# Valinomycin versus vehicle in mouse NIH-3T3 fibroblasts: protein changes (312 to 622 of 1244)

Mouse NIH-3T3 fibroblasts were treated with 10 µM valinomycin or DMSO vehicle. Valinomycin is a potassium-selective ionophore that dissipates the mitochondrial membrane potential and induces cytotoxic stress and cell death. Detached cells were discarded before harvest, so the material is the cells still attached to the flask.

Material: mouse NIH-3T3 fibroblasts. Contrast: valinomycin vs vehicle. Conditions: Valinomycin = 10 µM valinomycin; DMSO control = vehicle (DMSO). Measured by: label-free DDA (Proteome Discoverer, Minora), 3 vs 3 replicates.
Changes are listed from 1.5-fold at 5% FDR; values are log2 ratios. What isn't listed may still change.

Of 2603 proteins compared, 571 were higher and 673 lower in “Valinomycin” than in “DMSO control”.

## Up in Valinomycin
Symbol	Protein id	Description	Log2 fold change	Same direction in
Plxnb2	B2RXS4	Plexin-B2	+1.6	3/3
Atp6v1d	P57746	V-type proton ATPase subunit D	+1.5	3/3
Gnaq	P21279	Guanine nucleotide-binding protein G(q) subunit alpha	+1.5	3/3
Timm13	P62075	Mitochondrial import inner membrane translocase subunit Tim13	+1.5	3/3
Rnf5	O35445	E3 ubiquitin-protein ligase RNF5	+1.5	3/3
Dbn1	Q9QXS6	Drebrin	+1.5	3/3
Ddx46	Q569Z5	Probable ATP-dependent RNA helicase DDX46	+1.5	3/3
Cst3	P21460	Cystatin-C	+1.5	3/3
Nceh1	Q8BLF1	Neutral cholesterol ester hydrolase 1	+1.5	3/3
Cth	Q8VCN5	Cystathionine gamma-lyase	+1.5	3/3
Ssr4	Q62186	Translocon-associated protein subunit delta	+1.5	3/3
Inpp1	P49442	Inositol polyphosphate 1-phosphatase	+1.5	3/3
Etf1	Q8BWY3	Eukaryotic peptide chain release factor subunit 1	+1.5	3/3
Cyb5r1	Q9DB73	NADH-cytochrome b5 reductase 1	+1.5	3/3
Ethe1	Q9DCM0	Persulfide dioxygenase ETHE1, mitochondrial	+1.5	3/3
Rhob	P62746	Rho-related GTP-binding protein RhoB	+1.5	3/3
Rrp12	Q6P5B0	RRP12-like protein	+1.4	3/3
Dync1li1	Q8R1Q8	Cytoplasmic dynein 1 light intermediate chain 1	+1.4	3/3
Guk1	Q64520	Guanylate kinase	+1.4	3/3
Dhfr	P00375	Dihydrofolate reductase	+1.4	3/3
Snx4	Q91YJ2	Sorting nexin-4	+1.4	3/3
Txndc17	Q9CQM5	Thioredoxin domain-containing protein 17	+1.4	3/3
Acsl5	Q8JZR0	Long-chain-fatty-acid--CoA ligase 5	+1.4	3/3
Stk10	O55098	Serine/threonine-protein kinase 10	+1.4	3/3
Pakap	O54931	PALM2-AKAP2 fusion protein	+1.4	3/3
Naa30	Q8CES0	N-alpha-acetyltransferase 30	+1.4	3/3
Impact	O55091	Protein IMPACT	+1.4	3/3
Btf3	Q64152	Transcription factor BTF3	+1.4	3/3
Bcas2	Q9D287	Pre-mRNA-splicing factor SPF27	+1.4	3/3
Pea15	Q62048	Astrocytic phosphoprotein PEA-15	+1.4	3/3
Rab23	P35288	Ras-related protein Rab-23	+1.3	3/3
Nup43	P59235	Nucleoporin Nup43	+1.3	3/3
Tom1	O88746	Target of Myb1 membrane trafficking protein	+1.3	3/3
Rab18	P35293	Ras-related protein Rab-18	+1.3	3/3
Timm8b	P62077	Mitochondrial import inner membrane translocase subunit Tim8 B	+1.3	3/3
Sh3kbp1	Q8R550	SH3 domain-containing kinase-binding protein 1	+1.3	3/3
Lin54	Q571G4	Protein lin-54 homolog	+1.3	3/3
RO60	O08848	RNA-binding protein Ro60	+1.3	3/3
Usp19	Q3UJD6	Ubiquitin carboxyl-terminal hydrolase 19	+1.3	3/3
Gfus	P23591	GDP-L-fucose synthase	+1.3	3/3
Sub1	P11031	Activated RNA polymerase II transcriptional coactivator p15	+1.3	3/3
Ogt	Q8CGY8	UDP-N-acetylglucosamine--peptide N-acetylglucosaminyltransferase 110 kDa subunit	+1.3	3/3
Txnrd1	Q9JMH6	Thioredoxin reductase 1, cytoplasmic	+1.3	3/3
Got1	P05201	Aspartate aminotransferase, cytoplasmic	+1.3	3/3
Atf1	P81269	Cyclic AMP-dependent transcription factor ATF-1	+1.3	3/3
Gclm	O09172	Glutamate--cysteine ligase regulatory subunit	+1.3	3/3
Cobll1	Q3UMF0	Cordon-bleu protein-like 1	+1.2	3/3
Sh3gl1	Q62419	Endophilin-A2	+1.2	3/3
Paf1	Q8K2T8	RNA polymerase II-associated factor 1 homolog	+1.2	3/3
Cfap36	Q8C6E0	Cilia- and flagella-associated protein 36	+1.2	3/3
Arhgef18	Q6P9R4	Rho guanine nucleotide exchange factor 18	+1.2	3/3
Gns	Q8BFR4	N-acetylglucosamine-6-sulfatase	+1.2	3/3
Ptpre	P49446	Receptor-type tyrosine-protein phosphatase epsilon	+1.2	3/3
Ecsit	Q9QZH6	Evolutionarily conserved signaling intermediate in Toll pathway, mitochondrial	+1.2	3/3
Eif2s2	Q99L45	Eukaryotic translation initiation factor 2 subunit 2	+1.2	3/3
Ptpn12	P35831	Tyrosine-protein phosphatase non-receptor type 12	+1.2	3/3
Nid1	P10493	Nidogen-1	+1.2	3/3
Znrd2	P56873	Protein ZNRD2	+1.2	3/3
Gsta4	P24472	Glutathione S-transferase A4	+1.2	3/3
Trip6	Q9Z1Y4	Thyroid receptor-interacting protein 6	+1.2	3/3
Agps	Q8C0I1	Alkyldihydroxyacetonephosphate synthase, peroxisomal	+1.2	3/3
Snrpg	P62309	Small nuclear ribonucleoprotein G	+1.2	3/3
Rabep2	Q91WG2	Rab GTPase-binding effector protein 2	+1.2	3/3
Hspa5	P20029	Endoplasmic reticulum chaperone BiP	+1.2	3/3
Stx8	O88983	Syntaxin-8	+1.2	3/3
Utp23	Q9CX11	rRNA-processing protein UTP23 homolog	+1.2	3/3
Npc1	O35604	NPC intracellular cholesterol transporter 1	+1.2	3/3
Serpinf1	P97298	Pigment epithelium-derived factor	+1.2	3/3
Anxa11	P97384	Annexin A11	+1.2	3/3
Pdlim1	O70400	PDZ and LIM domain protein 1	+1.1	3/3
Bcat1	P24288	Branched-chain-amino-acid aminotransferase, cytosolic	+1.1	3/3
Tubb1	A2AQ07	Tubulin beta-1 chain	+1.1	3/3
Esf1	Q3V1V3	ESF1 homolog	+1.1	3/3
Ptpn23	Q6PB44	Tyrosine-protein phosphatase non-receptor type 23	+1.1	3/3
Purb	O35295	Transcriptional regulator protein Pur-beta	+1.1	3/3
Prdx6	O08709	Peroxiredoxin-6	+1.1	3/3
Snap23	O09044	Synaptosomal-associated protein 23	+1.1	3/3
Sra1	Q80VJ2	Steroid receptor RNA activator 1	+1.1	3/3

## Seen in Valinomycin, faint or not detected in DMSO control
Gene	Accession	Name	Replicates detected
Mcts2	Q9CQ21	Malignant T-cell-amplified sequence 2	3/3
Ankzf1	Q80UU1	tRNA endonuclease ANKZF1	3/3
Ccdc12	Q8R344	Coiled-coil domain-containing protein 12	3/3
RtcA	Q9D7H3	RNA 3'-terminal phosphate cyclase	3/3
Ddx20	Q9JJY4	Probable ATP-dependent RNA helicase DDX20	3/3
Cisd2	Q9CQB5	CDGSH iron-sulfur domain-containing protein 2	3/3
Ep300	B2RWS6	Histone acetyltransferase p300	3/3
Tecr	Q9CY27	Very-long-chain enoyl-CoA reductase	3/3
Zcchc8	Q9CYA6	Zinc finger CCHC domain-containing protein 8	3/3
Pdcd2	P46718	Programmed cell death protein 2	3/3
Timm29	Q8BGX2	Mitochondrial import inner membrane translocase subunit Tim29	3/3
Exosc4	Q921I9	Exosome complex component RRP41	3/3
Soat1	Q61263	Sterol O-acyltransferase 1	3/3
Pcdhga4	Q91XY4	Protocadherin gamma-A4	3/3
Gak	Q99KY4	Cyclin-G-associated kinase	3/3
Get4	Q9D1H7	Golgi to ER traffic protein 4 homolog	3/3
Vti1a	O89116	Vesicle transport through interaction with t-SNAREs homolog 1A	3/3
Dhrs7b	Q99J47	Dehydrogenase/reductase SDR family member 7B	3/3
Cnot9	Q9JKY0	CCR4-NOT transcription complex subunit 9	3/3
Gipc1	Q9Z0G0	PDZ domain-containing protein GIPC1	3/3
Map1lc3a	Q91VR7	Microtubule-associated protein 1 light chain 3 alpha	3/3
Dhcr7	O88455	7-dehydrocholesterol reductase	3/3
Cpt2	P52825	Carnitine O-palmitoyltransferase 2, mitochondrial	3/3
Rnpep	Q8VCT3	Aminopeptidase B	3/3
Nagk	Q9QZ08	N-acetyl-D-glucosamine kinase	3/3
Tor1aip2	Q9ER81	Torsin-1A-interacting protein 2, isoform IFRG15	3/3
Tacc1	Q6Y685	Transforming acidic coiled-coil-containing protein 1	3/3
Washc4	Q3UMB9	WASH complex subunit 4	3/3
Pef1	Q8BFY6	Peflin	3/3
Ccdc22	Q9JIG7	Coiled-coil domain-containing protein 22	3/3
Jun	P05627	Transcription factor Jun	3/3
Wipi1	Q8R3E3	WD repeat domain phosphoinositide-interacting protein 1	3/3
Xpo4	Q9ESJ0	Exportin-4	3/3
Stambp	Q9CQ26	STAM-binding protein	3/3
Casc3	Q8K3W3	Protein CASC3	3/3
Slc25a10	Q9QZD8	Mitochondrial dicarboxylate carrier	3/3
Poglut2	Q9JHP7	Protein O-glucosyltransferase 2	3/3
Acp2	P24638	Lysosomal acid phosphatase	3/3
Lsm14b	Q8CGC4	Protein LSM14 homolog B	3/3
Cand2	Q6ZQ73	Cullin-associated NEDD8-dissociated protein 2	3/3
Mob4	Q6PEB6	MOB-like protein phocein	3/3
Mgmt	P26187	Methylated-DNA--protein-cysteine methyltransferase	3/3
Timm10b	Q9WV96	Mitochondrial import inner membrane translocase subunit Tim10 B	3/3
Derpc	P0CG14	Decreased expression in renal and prostate cancer protein	3/3
Acyp1	P56376	Acylphosphatase-1	3/3
Ramac	Q9CQY2	RNA guanine-N7 methyltransferase activating subunit	3/3
Ess2	O70279	Splicing factor ESS-2 homolog	3/3
Tns3	Q5SSZ5	Tensin-3	3/3
Psme2	P97372	Proteasome activator complex subunit 2	3/3
Jade3	Q6IE82	Protein Jade-3	3/3
Abhd12	Q99LR1	Lysophosphatidylserine lipase ABHD12	3/3
Gemin5	Q8BX17	Gem-associated protein 5	3/3
Stard5	Q9EPQ7	StAR-related lipid transfer protein 5	3/3
Arpc5l	Q9D898	Actin-related protein 2/3 complex subunit 5-like protein	3/3
Fmnl3	Q6ZPF4	Formin-like protein 3	3/3
Rhot2	Q8JZN7	Mitochondrial Rho GTPase 2	3/3
Cul2	Q9D4H8	Cullin-2	3/3
Mia2	Q91ZV0	Melanoma inhibitory activity protein 2	3/3
Rsrc2	A2RTL5	Arginine/serine-rich coiled-coil protein 2	3/3
Commd6	Q3V4B5	COMM domain-containing protein 6	3/3
Pde12	Q3TIU4	2',5'-phosphodiesterase 12	3/3
Cdc34	Q8CFI2	Ubiquitin-conjugating enzyme E2 R1	3/3
Trim32	Q8CH72	E3 ubiquitin-protein ligase TRIM32	3/3
Celf1	P28659	CUGBP Elav-like family member 1	3/3
Gpn1	Q8VCE2	GPN-loop GTPase 1	3/3
Wdr75	Q3U821	WD repeat-containing protein 75	3/3
Gas7	Q60780	Growth arrest-specific protein 7	3/3
Adprs	Q8CG72	ADP-ribosylhydrolase ARH3	3/3
Ppp1r9b	Q6R891	Neurabin-2	3/3
Kcmf1	Q80UY2	E3 ubiquitin-protein ligase KCMF1	3/3
Surf1	P09925	Surfeit locus protein 1	3/3
Exosc1	Q9DAA6	Exosome complex component CSL4	3/3
Ppm1f	Q8CGA0	Protein phosphatase 1F	3/3
Maoa	Q64133	Amine oxidase [flavin-containing] A	3/3
Eef1e1	Q9D1M4	Eukaryotic translation elongation factor 1 epsilon-1	3/3
Ptgr2	Q8VDQ1	Prostaglandin reductase 2	3/3
Usp24	B1AY13	Ubiquitin carboxyl-terminal hydrolase 24	3/3
Sppl2a	Q9JJF9	Signal peptide peptidase-like 2A	3/3

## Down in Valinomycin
Symbol	Protein id	Protein name	Log2 fold change	Same direction in
Nucb2	P81117	Nucleobindin-2	-2.0	3/3
Polr2a	P08775	DNA-directed RNA polymerase II subunit RPB1	-1.9	3/3
Mrps35	Q8BJZ4	Small ribosomal subunit protein mS35	-1.9	3/3
P4ha1	Q60715	Prolyl 4-hydroxylase subunit alpha-1	-1.9	3/3
Acat1	Q8QZT1	Acetyl-CoA acetyltransferase, mitochondrial	-1.9	3/3
Hadha	Q8BMS1	Trifunctional enzyme subunit alpha, mitochondrial	-1.9	3/3
Rpa2	Q62193	Replication protein A 32 kDa subunit	-1.9	3/3
Cox4i1	P19783	Cytochrome c oxidase subunit 4 isoform 1, mitochondrial	-1.9	3/3
Sec63	Q8VHE0	Translocation protein SEC63 homolog	-1.9	3/3
Cdc73	Q8JZM7	Parafibromin	-1.9	3/3
Gstm2	P15626	Glutathione S-transferase Mu 2	-1.9	3/3
Echs1	Q8BH95	Enoyl-CoA hydratase, mitochondrial	-1.8	3/3
Itga6	Q61739	Integrin alpha-6	-1.8	3/3
Dld	O08749	Dihydrolipoyl dehydrogenase, mitochondrial	-1.8	3/3
Usp7	Q6A4J8	Ubiquitin carboxyl-terminal hydrolase 7	-1.8	3/3
Add1	Q9QYC0	Alpha-adducin	-1.8	3/3
Samhd1	Q60710	Deoxynucleoside triphosphate triphosphohydrolase SAMHD1	-1.8	3/3
Bgn	P28653	Biglycan	-1.8	3/3
Gstm5	P48774	Glutathione S-transferase Mu 5	-1.8	3/3
Suclg2	Q9Z2I8	Succinate--CoA ligase [GDP-forming] subunit beta, mitochondrial	-1.8	3/3
Kpna3	O35344	Importin subunit alpha-4	-1.8	3/3
Tpx2	A2APB8	Targeting protein for Xklp2	-1.8	3/3
Pnkp	Q9JLV6	Bifunctional polynucleotide phosphatase/kinase	-1.8	3/3
Fam114a1	Q9D281	Protein Noxp20	-1.8	3/3
Mcm3	P25206	DNA replication licensing factor MCM3	-1.7	3/3
Nnt	Q61941	NAD(P) transhydrogenase, mitochondrial	-1.7	3/3
Nek7	Q9ES74	Serine/threonine-protein kinase Nek7	-1.7	3/3
Gstm1	P10649	Glutathione S-transferase Mu 1	-1.7	3/3
Nr3c1	P06537	Glucocorticoid receptor	-1.7	3/3
Cd81	P35762	CD81 antigen	-1.7	3/3
Naxe	Q8K4Z3	NAD(P)H-hydrate epimerase	-1.7	3/3
Sfxn3	Q91V61	Sideroflexin-3	-1.7	3/3
Scrib	Q80U72	Protein scribble homolog	-1.7	3/3
Ephx1	Q9D379	Epoxide hydrolase 1	-1.7	3/3
Colgalt1	Q8K297	Procollagen galactosyltransferase 1	-1.7	3/3
Smap1	Q91VZ6	Stromal membrane-associated protein 1	-1.7	3/3
Idh3g	P70404	Isocitrate dehydrogenase [NAD] subunit gamma 1, mitochondrial	-1.7	3/3
Pck2	Q8BH04	Phosphoenolpyruvate carboxykinase [GTP], mitochondrial	-1.7	3/3
Bod1l	E9Q6J5	Biorientation of chromosomes in cell division protein 1-like 1	-1.7	3/3
Exosc10	P56960	Exosome complex component 10	-1.7	3/3
Hspa1a	Q61696	Heat shock 70 kDa protein 1A	-1.7	3/3
Flot2	Q60634	Flotillin-2	-1.7	3/3
Hdgfl2	Q3UMU9	Hepatoma-derived growth factor-related protein 2	-1.7	3/3
Calu	O35887	Calumenin	-1.7	3/3
Hs1bp3	Q3TC93	HCLS1-binding protein 3	-1.7	3/3
Cdh2	P15116	Cadherin-2	-1.6	3/3
Ehd4	Q9EQP2	EH domain-containing protein 4	-1.6	3/3
Wbp2	P97765	WW domain-binding protein 2	-1.6	3/3
Sucla2	Q9Z2I9	Succinate--CoA ligase [ADP-forming] subunit beta, mitochondrial	-1.6	3/3
Chd4	Q6PDQ2	Chromodomain-helicase-DNA-binding protein 4	-1.6	3/3
Psmf1	Q8BHL8	Proteasome inhibitor PI31 subunit	-1.6	3/3
Polr1c	P52432	DNA-directed RNA polymerases I and III subunit RPAC1	-1.6	3/3
Anln	Q8K298	Anillin	-1.6	3/3
Plod3	Q9R0E1	Multifunctional procollagen lysine hydroxylase and glycosyltransferase LH3	-1.6	3/3
Xrn2	Q9DBR1	5'-3' exoribonuclease 2	-1.6	3/3
Scfd1	Q8BRF7	Sec1 family domain-containing protein 1	-1.6	3/3
Lamc1	P02468	Laminin subunit gamma-1	-1.6	3/3
Zranb2	Q9R020	Zinc finger Ran-binding domain-containing protein 2	-1.6	3/3
Dnajb4	Q9D832	DnaJ homolog subfamily B member 4	-1.6	3/3
Ldhb	P16125	L-lactate dehydrogenase B chain	-1.6	3/3
Abhd14b	Q8VCR7	Putative protein-lysine deacylase ABHD14B	-1.6	3/3
Hadhb	Q99JY0	Trifunctional enzyme subunit beta, mitochondrial	-1.5	3/3
Ddb1	Q3U1J4	DNA damage-binding protein 1	-1.5	3/3
Sparc	P07214	SPARC	-1.5	3/3
Mcm6	P97311	DNA replication licensing factor MCM6	-1.5	3/3
Atp5po	Q9DB20	ATP synthase peripheral stalk subunit OSCP, mitochondrial	-1.5	3/3
Vamp3	P63024	Vesicle-associated membrane protein 3	-1.5	3/3
Mta1	Q8K4B0	Metastasis-associated protein MTA1	-1.5	3/3
Ppm1g	Q61074	Protein phosphatase 1G	-1.5	3/3
Immt	Q8CAQ8	MICOS complex subunit Mic60	-1.5	3/3
Atrx	Q61687	Transcriptional regulator ATRX	-1.5	3/3
Man2b2	O54782	Epididymis-specific alpha-mannosidase	-1.5	3/3
Lrpap1	P55302	Alpha-2-macroglobulin receptor-associated protein	-1.5	3/3
Cfdp1	O88271	Craniofacial development protein 1	-1.5	3/3
Cat	P24270	Catalase	-1.5	3/3
Isg20l2	Q3U1G5	Interferon-stimulated 20 kDa exonuclease-like 2	-1.5	3/3
Senp3	Q9EP97	Sentrin-specific protease 3	-1.5	3/3

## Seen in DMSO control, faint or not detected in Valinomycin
Gene	Protein id	Description	Replicates detected
Riok2	Q9CQS5	Serine/threonine-protein kinase RIO2	3/3
Vps28	Q9D1C8	Vacuolar protein sorting-associated protein 28 homolog	3/3
Nfix	P70257	Nuclear factor 1 X-type	3/3
H2bc12	Q8CGP1	Histone H2B type 1-K	3/3
Septin10	Q8C650	Septin-10	3/3
Cd9	P40240	CD9 antigen	3/3
Mycbp2	Q7TPH6	E3 ubiquitin-protein ligase MYCBP2	3/3
Trmt5	Q9D0C4	tRNA (guanine(37)-N(1))-methyltransferase	3/3
Vrk1	Q80X41	Serine/threonine-protein kinase VRK1	3/3
Pnpt1	Q8K1R3	Polyribonucleotide nucleotidyltransferase 1, mitochondrial	3/3
Nsdhl	Q9R1J0	Sterol-4-alpha-carboxylate 3-dehydrogenase, decarboxylating	3/3
Ndufv2	Q9D6J6	NADH dehydrogenase [ubiquinone] flavoprotein 2, mitochondrial	3/3
Polr2b	Q8CFI7	DNA-directed RNA polymerase II subunit RPB2	3/3
Mrps34	Q9JIK9	Small ribosomal subunit protein mS34	3/3
Nudcd2	Q9CQ48	NudC domain-containing protein 2	3/3
Lclat1	Q3UN02	Lysocardiolipin acyltransferase 1	3/3
Uqcrfs1	Q9CR68	Cytochrome b-c1 complex subunit Rieske, mitochondrial	3/3
Adnp	Q9Z103	Activity-dependent neuroprotector homeobox protein	3/3
Igf1r	Q60751	Insulin-like growth factor 1 receptor	3/3
Mdc1	Q5PSV9	Mediator of DNA damage checkpoint protein 1	3/3
Prkra	Q9WTX2	Interferon-inducible double-stranded RNA-dependent protein kinase activator A	3/3
Col5a1	O88207	Collagen alpha-1(V) chain	3/3
Hmgn1	P18608	Non-histone chromosomal protein HMG-14	3/3
Col4a1	P02463	Collagen alpha-1(IV) chain	3/3
Vps51	Q3UVL4	Vacuolar protein sorting-associated protein 51 homolog	3/3
Rbp1	Q00915	Retinol-binding protein 1	3/3
Dyrk1a	Q61214	Dual specificity tyrosine-phosphorylation-regulated kinase 1A	3/3
Rab8b	P61028	Ras-related protein Rab-8B	3/3
Dnaja3	Q99M87	DnaJ homolog subfamily A member 3, mitochondrial	3/3
Stam2	O88811	Signal transducing adapter molecule 2	3/3
Slc25a1	Q8JZU2	Tricarboxylate transport protein, mitochondrial	3/3
Lgals9	O08573	Galectin-9	3/3
Praf2	Q9JIG8	PRA1 family protein 2	3/3
Mmut	P16332	Methylmalonyl-CoA mutase, mitochondrial	3/3
Lsm8	Q6ZWM4	U6 snRNA-associated Sm-like protein LSm8	3/3
Far1	Q922J9	Fatty acyl-CoA reductase 1	3/3
Parp3	Q3ULW8	Protein mono-ADP-ribosyltransferase PARP3	3/3
Lxn	P70202	Latexin	3/3
Mak16	Q8BGS0	Protein MAK16 homolog	3/3
Emc2	Q9CRD2	ER membrane protein complex subunit 2	3/3
Ptgfrn	Q9WV91	Prostaglandin F2 receptor negative regulator	3/3
Arhgap18	Q8K0Q5	Rho GTPase-activating protein 18	3/3
Srpk1	O70551	SRSF protein kinase 1	3/3
Ccdc25	Q78PG9	Coiled-coil domain-containing protein 25	3/3
Mbd3	Q9Z2D8	Methyl-CpG-binding domain protein 3	3/3
Hebp1	Q9R257	Heme-binding protein 1	3/3
Usp4	P35123	Ubiquitin carboxyl-terminal hydrolase 4	3/3
Aco1	P28271	Cytoplasmic aconitate hydratase	3/3
Gcfc2	Q8BKT3	Intron Large complex component GCFC2	3/3
Man1a2	P39098	Mannosyl-oligosaccharide 1,2-alpha-mannosidase IB	3/3
Usp39	Q3TIX9	Ubiquitin carboxyl-terminal hydrolase 39	3/3
Mia3	Q8BI84	Transport and Golgi organization protein 1 homolog	3/3
Prkacb	P68181	cAMP-dependent protein kinase catalytic subunit beta	3/3
Dip2b	Q3UH60	Disco-interacting protein 2 homolog B	3/3
Nqo2	Q9JI75	Ribosyldihydronicotinamide dehydrogenase [quinone]	3/3
Nt5c3b	Q3UFY7	7-methylguanosine phosphate-specific 5'-nucleotidase	3/3
Rpe	Q8VEE0	Ribulose-phosphate 3-epimerase	3/3
Dhps	Q3TXU5	Deoxyhypusine synthase	3/3
Atad3a	Q925I1	ATPase family AAA domain-containing protein 3A	3/3
Mapre2	Q8R001	Microtubule-associated protein RP/EB family member 2	3/3
Birc6	O88738	Dual E2 ubiquitin-conjugating enzyme/E3 ubiquitin-protein ligase BIRC6	3/3
Ndufb5	Q9CQH3	NADH dehydrogenase [ubiquinone] 1 beta subcomplex subunit 5, mitochondrial	3/3
Zw10	O54692	Centromere/kinetochore protein zw10 homolog	3/3
Rab32	Q9CZE3	Ras-related protein Rab-32	3/3
Pygb	Q8CI94	Glycogen phosphorylase, brain form	3/3
Larp4b	Q6A0A2	La-related protein 4B	3/3
Hibch	Q8QZS1	3-hydroxyisobutyryl-CoA hydrolase, mitochondrial	3/3
Mrpl11	Q9CQF0	Large ribosomal subunit protein uL11m	3/3
Mrps23	Q8VE22	Small ribosomal subunit protein mS23	3/3
Dis3	Q9CSH3	Exosome complex exonuclease RRP44	3/3
Nt5c	Q9JM14	5'(3')-deoxyribonucleotidase, cytosolic type	3/3
Ptk2	P34152	Focal adhesion kinase 1	3/3
Pfkm	P47857	ATP-dependent 6-phosphofructokinase, muscle type	3/3
Eefsec	Q9JHW4	Selenocysteine-specific elongation factor	3/3
Map4k5	Q8BPM2	Mitogen-activated protein kinase kinase kinase kinase 5	3/3
Nipsnap1	O55125	Protein NipSnap homolog 1	3/3
Ltbp3	Q61810	Latent-transforming growth factor beta-binding protein 3	3/3
Ado	Q6PDY2	2-aminoethanethiol dioxygenase	3/3